Drosophila melanogaster CG17465 LD18032p

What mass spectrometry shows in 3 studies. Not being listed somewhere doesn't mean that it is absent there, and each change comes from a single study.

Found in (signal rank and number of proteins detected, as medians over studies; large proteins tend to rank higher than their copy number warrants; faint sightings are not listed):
• S2R+ cells | #1900 of 4200 (1 study)

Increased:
• dissected guts of adult male Drosophila melanogaster; P. entomophila infection (16 h) vs uninfected: 1.9x (n=5)

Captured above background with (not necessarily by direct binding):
• NeutrAvidin pull-downs of biotinylated proteins from fat body of Drosophila melanogaster larvae 6 h after wing imaginal disc ablation; Golgi Mgat2-TurboID vs cytosolic V5-TurboID labeling: 6.4x (n=3)
• NeutrAvidin pull-downs of biotinylated proteins from fat body of Drosophila melanogaster larvae 6 h after wing imaginal disc ablation; ER BirA*G3-ER vs cytosolic V5-TurboID labeling: 5.4x (n=3)
• NeutrAvidin pull-downs of biotinylated proteins from fat body of Drosophila melanogaster larvae 6 h after wing imaginal disc ablation; Golgi Mgat2-TurboID vs lacZ without TurboID: quantified only in Golgi Mgat2-TurboID (n=3)
• NeutrAvidin pull-downs of biotinylated proteins from fat body of Drosophila melanogaster larvae 0 h after wing imaginal disc ablation; Golgi Mgat2-TurboID vs cytosolic V5-TurboID labeling: 32x (n=3); this study has 3 more such comparisons